**Equus caballus SEMA3C Semaphorin-3C [A0A9L0RCX2]**

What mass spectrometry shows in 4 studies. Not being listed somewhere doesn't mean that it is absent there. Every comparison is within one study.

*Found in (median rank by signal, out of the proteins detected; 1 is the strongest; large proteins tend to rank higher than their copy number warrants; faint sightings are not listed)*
articular cartilage	no. 320 of 3000 (1 study)
left ventricle	no. 1300 of 4500 (1 study)
superficial digital flexor tendon	no. 1400 of 4600 (1 study)
myofibroblasts	no. 1200 of 3200 (1 study)
right ventricle	no. 1500 of 4600 (1 study)
deep digital flexor tendon	no. 1400 of 3900 (1 study)
left atrium	no. 1800 of 4500 (1 study)
right atrium	no. 2300 of 4800 (1 study)
common digital extensor tendon	no. 2100 of 3800 (1 study)

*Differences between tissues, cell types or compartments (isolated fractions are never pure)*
Equus caballus | deep digital flexor tendon vs common digital extensor tendon | 1.9x higher (n=19)
Equus caballus | superficial digital flexor tendon vs common digital extensor tendon | 2x higher (n=19)